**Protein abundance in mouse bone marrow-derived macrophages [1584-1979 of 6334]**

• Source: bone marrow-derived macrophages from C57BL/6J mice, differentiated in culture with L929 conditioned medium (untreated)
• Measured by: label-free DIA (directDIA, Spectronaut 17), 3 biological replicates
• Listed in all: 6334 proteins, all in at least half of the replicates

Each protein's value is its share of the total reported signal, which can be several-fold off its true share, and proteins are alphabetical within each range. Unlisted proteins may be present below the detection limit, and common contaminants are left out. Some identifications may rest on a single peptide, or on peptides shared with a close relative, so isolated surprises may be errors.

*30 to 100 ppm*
gene,accession
Aarsd1,Q3THG9
Abcb6,Q9DC29
Abcd1,P48410
Abcf2,Q99LE6
Abhd14b,Q8VCR7
Abraxas2,Q3TCJ1
Acad9,Q8JZN5
Acin1,Q9JIX8
Acot9,Q9R0X4
Acsl1,P41216
Actl6a,Q9Z2N8
Agk,Q9ESW4
Aimp1,P31230
Aip,O08915
Ak3,Q9WTP7
Akr1c13,Q8VC28
Aldh16a1,Q571I9
Alg5,Q9DB25
Alg8,Q6P8H8
Arap1,Q4LDD4
Arfip1,G5E8V9
Arhgap30,Q640N3
Arl3,Q9WUL7
Arsb,P50429
Asf1b,Q9DAP7
Atl2,Q6PA06
Atp2a2,O55143
Atp2b1,G5E829
Bag6,Q9Z1R2
Bcap31,Q61335
Bcat2,O35855
Bcl2l1,Q64373
Bclaf1,Q8K019
Bpnt1,Q9Z0S1
Bysl,O54825
Cadm1,Q8R5M8
Cbr2,P08074
Ccar2,Q8VDP4
Ccdc47,Q9D024
Cd200r1,Q9ES57
Cd72,P21855
Cd9,P40240
Cd93,O89103
Cdipt,Q8VDP6
Cdk18,Q04899
Cdk5,P49615
Cfap36,Q8C6E0
Cfp,P11680
Chm,Q9QXG2
Chordc1,Q9D1P4
Clint1,Q99KN9
Cltb,Q6IRU5
Cmc1,Q9CPZ8
Cnih4,Q9CX13
Cnot1,Q6ZQ08
Cnot2,Q8C5L3
Cnpy2,Q9QXT0
Cnpy3,Q9DAU1
Commd10,Q8JZY2
Commd3,Q63829
Cops2,P61202
Cops3,O88543
Cops7a,Q9CZ04
Cox6a1,P43024
Cpd,O89001
Crk,Q64010
Crkl,P47941
Csnk2b,P67871
Cstf2,Q8BIQ5
Ctbp2,P56546
Cuedc2,Q9CXX9
Cyb5r1,Q9DB73
Cybc1,Q3TYS2
Dazap1,Q9JII5
Dcps,Q9DAR7
Ddhd2,Q80Y98
Dennd10,Q9D8N2
Dennd4c,A6H8H2
Dera,Q91YP3
Derl2,Q8BNI4
Dhcr7,O88455
Dhdh,Q9DBB8
Dnajc10,Q9DC23
Dnajc9,Q91WN1
Dnm3,Q8BZ98
Dnmt3a,O88508
Dock10,Q8BZN6
Dock11,A2AF47
Dok3,Q9QZK7
Dpm1,O70152
Drg2,Q9QXB9
Dtx3l,Q3UIR3
Echs1,Q8BH95
Edf1,Q9JMG1
Eif1,P48024
Eif1a,Q60872
Eif2s3x,Q9Z0N1
Eif3j1,Q3UGC7
Emc2,Q9CRD2
Emc4,Q9CZX9
Emc7,Q9EP72
Emc8,O70378
Eml2,Q7TNG5
Entpd1,P55772
Epb41,P48193
Epb41l1,Q9Z2H5
Eps15,P42567
Ermp1,Q3UVK0
Ero1a,Q8R180
Fabp3,P11404
Fabp4,P04117
Faf1,P54731
Faf2,Q3TDN2
Fam98b,Q80VD1
Far1,Q922J9
Fcgr3,P08508
Fhod1,Q6P9Q4
Fip1l1,Q9D824
FRRS1,Q8K385
Fubp1,Q91WJ8
G3bp2,P97379
Gabarapl2,P60521
Gak,Q99KY4
Galm,Q8K157
Galns,Q571E4
Galnt7,Q80VA0
Gamt,O35969
Gcn1,E9PVA8
Gdi1,P50396
Gfm1,Q8K0D5
Gfpt1,P47856
Gk,Q64516
Glo1,Q9CPU0
Gls,D3Z7P3
Gmds,Q8K0C9
Gmfg,Q9ERL7
Gmpr2,Q99L27
Gna13,P27601
Gpd1l,Q3ULJ0
Gpd2,Q64521
Gpsm3,Q3U1Z5
Gspt2,Q149F3
H1-0,P10922
Hacd3,Q8K2C9
Hibadh,Q99L13
Hip1,Q8VD75
Hk2,O08528
Hmgb3,O54879
Hnrnpll,Q921F4
Hnrnpul1,Q8VDM6
Hspa4l,P48722
Hypk,Q9CR41
Iars2,Q8BIJ6
Ifi30,Q9ESY9
Ifih1,Q8R5F7
Igbp1,Q61249
Igf2r,Q07113
Ik,Q9Z1M8
Ilf3,Q9Z1X4
Inf2,Q0GNC1
Inpp5f,Q8CDA1
Irf5,P56477
Isoc1,Q91V64
Itgav,P43406
Itpa,Q9D892
Itsn1,Q9Z0R4
Itsn2,Q9Z0R6
Ivd,Q9JHI5
Kif11,Q6P9P6
Kif2a,P28740
Kif3a,P28741
Kpna6,O35345
Lactb2,Q99KR3
Lamtor4,Q8CF66
Larp4,Q8BWW4
Lcp2,Q60787
Lpl,P11152
Lpp,Q8BFW7
Lrch4,Q921G6
Lrrc47,Q505F5
Lsm2,O35900
Lsm3,P62311
Man1a1,P45700
Manba,Q8K2I4
Map2k2,Q63932
Map4,P27546
Mapk9,Q9WTU6
Mapkapk2,P49138
Mark2,Q05512
Mavs,Q8VCF0
Mcts1,Q9DB27
Metap2,O08663
Mfsd10,Q9D2V8
Mical1,Q8VDP3
Mms19,Q9D071
Mob2,Q8VI63
Mob4,Q6PEB6
Mocos,Q14CH1
Mri1,Q9CQT1
Mrto4,Q9D0I8
Mta3,Q924K8
Mtarc2,Q922Q1
Mthfd1l,Q3V3R1
Myo5a,Q99104
Myo9b,Q9QY06
Naa25,Q8BWZ3
Ncapd2,Q8K2Z4
Ndufa8,Q9DCJ5
Ndufa9,Q9DC69
Ndufb11,O09111
Ndufb3,Q9CQZ6
Ndufb9,Q9CQJ8
Ndufc2,Q9CQ54
Necap1,Q9CR95
Nek9,Q8K1R7
Nemf,Q8CCP0
Nf2,P46662
Ngly1,Q9JI78
Nif3l1,Q9EQ80
Nmi,O35309
Nmral1,Q8K2T1
Nol11,Q8BJW5
Nolc1,E9Q5C9
Nop58,Q6DFW4
Npepl1,Q6NSR8
Nub1,P54729
Nudcd2,Q9CQ48
Numb,Q9QZS3
Nutf2,P61971
Oasl2,Q9Z2F2
Ogt,Q8CGY8
Osbp,Q3B7Z2
Osbpl11,Q8CI95
P2rx4,Q9JJX6
P4ha1,Q60715
Pacc1,Q9D771
Pals2,Q9JLB0
Papola,Q61183
Parvb,Q9ES46
Parvg,Q9ERD8
Pcmt1,P23506
Pes1,Q9EQ61
Pfdn5,Q9WU28
Pgrmc2,Q80UU9
Phf5a,P83870
Pid1,Q3UBG2
Pigt,Q8BXQ2
Pik3r1,P26450
Pik3r4,Q8VD65
Pin4,Q9CWW6
Pip4k2b,Q80XI4
Pirb,P97484
Plekha2,Q9ERS5
Plod1,Q9R0E2
Plod3,Q9R0E1
Pls3,Q99K51
Pnn,O35691
Pon2,Q62086
Ppm1g,Q61074
Ppp2r5c,Q60996
Ppp3ca,P63328
Ppt2,O35448
Pqbp1,Q91VJ5
Prpf40a,Q9R1C7
Prps2,Q9CS42
Prrc2c,Q3TLH4
Psmb5,O55234
Psmb9,P28076
Psmd2,Q8VDM4
Psmg3,Q9CZH3
Ptpn18,Q61152
Ptprj,Q64455
Ptrh2,Q8R2Y8
Pura,P42669
Purb,O35295
Q6PIU9,Q6PIU9
Rab11fip5,Q8R361
Rab3d,P35276
Rab5b,P61021
Rab7b,Q8VEA8
Rab8a,P55258
Rassf2,Q8BMS9
Rassf4,Q8CB96
Raver1,Q9CW46
Rbm8a,Q9CWZ3
Rcn2,Q8BP92
Reep5,Q60870
Rela,Q04207
Rfc4,Q99J62
Rfc5,Q9D0F6
Rhoc,Q62159
Ripk1,Q60855
Rnasel,Q05921
Rpa3,Q9CQ71
Rplp1,P47955
Rrm2,P11157
Rsl1d1,Q8BVY0
RTRAF,Q9CQE8
Rufy1,Q8BIJ7
Safb,D3YXK2
Sart3,Q9JLI8
Sbds,P70122
Scamp3,O35609
Scamp4,Q9JKV5
Scfd1,Q8BRF7
Sec23ip,Q6NZC7
Sec62,Q8BU14
Sec63,Q8VHE0
Sf3b4,Q8QZY9
Sfxn1,Q99JR1
Sh3kbp1,Q8R550
Shtn1,Q8K2Q9
Skp1,Q9WTX5
Slc16a3,P57787
Slc25a10,Q9QZD8
Slc25a22,Q9D6M3
Slfn5,Q8CBA2
Smarcc2,Q6PDG5
Smchd1,Q6P5D8
Smu1,Q3UKJ7
Snrpe,P62305
Snrpf,P62307
Snx17,Q8BVL3
Snx27,Q3UHD6
Snx4,Q91YJ2
Sp110,Q8BVK9
Spag9,Q58A65
Specc1,Q5SXY1
Spg21,Q9CQC8
Spp1,P10923
Sqle,P52019
Srp9,P49962
Srprb,P47758
Stap1,Q9JM90
Stat2,Q9WVL2
Stat3,P42227
Stat5b,P42232
Stk10,O55098
Stk24,Q99KH8
Strn,O55106
Sumo1,P63166
Swap70,Q6A028
Syap1,Q9D5V6
Tap2,P36371
Tbc1d15,Q9CXF4
Tbk1,Q9WUN2
Tbxas1,P36423
Tia1,P52912
Timm44,O35857
Timm50,Q9D880
Tmed4,Q8R1V4
Tmx2,Q9D710
Tom1,O88746
Tomm40,Q9QYA2
Tor4a,Q8BH02
Tpr,F6ZDS4
Trappc5,Q9CQA1
Trim14,Q8BVW3
Trim21,Q62191
Trim25,Q61510
Trmt112,Q9DCG9
Tsnax,Q9QZE7
Tspo,P50637
Ttll12,Q3UDE2
Ttn,A2ASS6
Txndc12,Q9CQU0
U2surp,Q6NV83
Ubap2,Q91VX2
Ube2c,Q9D1C1
Ubl5,Q9EPV8
Ubqln1,Q8R317
Ubtf,P25976
Ufc1,Q9CR09
Ugdh,O70475
Usp15,Q8R5H1
Usp7,Q6A4J8
Utp6,Q8VCY6
Vac14,Q80WQ2
Vamp7,P70280
Vamp8,O70404
Vasp,P70460
Vma22,Q8VE99
Vps35l,Q8BWQ6
Washc2,Q6PGL7
Wbp2,P97765
Wdfy2,Q8BUB4
Wdr26,Q8C6G8
Wdr43,Q6ZQL4
Wdr77,Q99J09
Wdr91,Q7TMQ7
Xpnpep1,Q6P1B1
Xrn2,Q9DBR1
Zbp1,Q9QY24
Zc3h15,Q3TIV5
Znf207,Q9JMD0
Znfx1,Q8R151